Title: CET1 (mRNA-capping enzyme subunit beta) in Saccharomyces cerevisiae

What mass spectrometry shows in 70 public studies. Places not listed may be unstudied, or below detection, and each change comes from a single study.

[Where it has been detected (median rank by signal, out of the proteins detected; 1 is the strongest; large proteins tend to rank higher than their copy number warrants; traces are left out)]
cultured cells | rank 1400 of 3400 (62 studies, middle half 1100 to 1700)
colonies | rank 1300 of 2500 (1 study)
meiotic cells | rank 1600 of 2600 (1 study)

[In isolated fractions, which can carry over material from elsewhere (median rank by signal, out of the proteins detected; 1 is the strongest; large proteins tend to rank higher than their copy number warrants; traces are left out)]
cultured cells, chromatin | rank 560 of 4000 (1 study)

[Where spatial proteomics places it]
nucleus | yeast cells

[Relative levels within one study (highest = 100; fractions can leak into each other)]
fractions of cultured cells: whole 100, crude membranes 44, carbonate-washed membranes 42, ER membranes, Rtn1 immunoisolation 27
fractions of cultured cells: 30 kDa filter retentate 100, 50 kDa filter retentate 71, 100 kDa filter retentate 47

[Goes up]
desiccated and rehydrated soluble fraction vs total lysate — clarified lysate of Saccharomyces cerevisiae BY4742 cells from log-phase culture — 1.6× (n=3)

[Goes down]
Zeocin vs untreated, in wild-type cells — chromatin fraction of alpha-factor G1-arrested Saccharomyces cerevisiae cells — 1.6× (n=3)

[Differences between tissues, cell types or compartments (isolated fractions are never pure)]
Rtn1-isolated ER membranes vs whole cell lysate — Saccharomyces cerevisiae cells expressing Rtn1 bait grown in SCD complete medium — 1.4× lower (n=3)

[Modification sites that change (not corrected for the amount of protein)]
S124 phosphorylation (O13297): 8 days of starvation vs exponential growth, both untreated — Saccharomyces cerevisiae cells grown in SD medium — quantified only in exponential untreated (n=3)
S124 phosphorylation (O13297): starvation vs exponential growth — Saccharomyces cerevisiae BY4741 cells — 3.4× lower (n=2)
S144 phosphorylation (O13297): nitrogen starvation vs exponential growth, wild type — Saccharomyces cerevisiae wild-type cells grown in synthetic dextrose complete medium — 2.1× lower (n=6)
S15 phosphorylation (O13297): PKA inhibitor vs untreated, in exponential growth — Saccharomyces cerevisiae cells grown in SD medium — 3.7× lower (n=3)
S15 phosphorylation (O13297): 8 days of starvation vs exponential growth, both untreated — Saccharomyces cerevisiae cells grown in SD medium — 2× lower (n=3)
S15 phosphorylation (O13297): heat shock vs exponential growth, both untreated — Saccharomyces cerevisiae cells grown in SD medium — 3.8× lower (n=3)
S15 phosphorylation (O13297): starvation vs exponential growth — Saccharomyces cerevisiae BY4741 cells — 2.4× higher (n=2)
T69 phosphorylation (O13297): nitrogen starvation vs exponential growth, wild type — Saccharomyces cerevisiae wild-type cells grown in synthetic dextrose complete medium — 1.8× higher (n=6)